Title: Schizosaccharomyces pombe SPBC12C2.11 Probable glutamine--fructose-6-phosphate aminotransferase [isomerizing] [Q09740]

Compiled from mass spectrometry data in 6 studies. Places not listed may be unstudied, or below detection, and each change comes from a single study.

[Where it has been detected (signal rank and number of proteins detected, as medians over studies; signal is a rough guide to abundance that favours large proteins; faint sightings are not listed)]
cultured cells	#720 of 2400 (3 studies, 710 to 740)

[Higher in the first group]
fission yeast p41-nmt1:slp1 cells grown in EMM | thiamine (4 h, slp1 repression) vs 0 h | 1.7-fold (n=4)
fission yeast p41-nmt1:slp1 cells grown in EMM | thiamine (5 h, slp1 repression) vs 0 h | 1.8-fold (n=4)
fission yeast p41-nmt1:slp1 cells grown in EMM | thiamine (6 h, slp1 repression) vs 0 h | 2-fold (n=4)
culture medium of Schizosaccharomyces pombe cells grown in defined synthetic medium for 12 h | phosphate starvation for 12 h vs phosphate-replete medium | 2.3-fold (n=3)

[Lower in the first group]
Schizosaccharomyces pombe whole-cell lysates | phosphate-free medium for 24 h vs before starvation | 1.4-fold

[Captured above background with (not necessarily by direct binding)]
anti-GFP pull-downs from Schizosaccharomyces pombe cells | Epe1-GFP pull-down vs untagged control | 3-fold (n=3)
anti-GFP pull-downs from Schizosaccharomyces pombe cells | Epe1ΔN150-GFP pull-down vs untagged control | quantified only in Epe1ΔN150-GFP (n=3)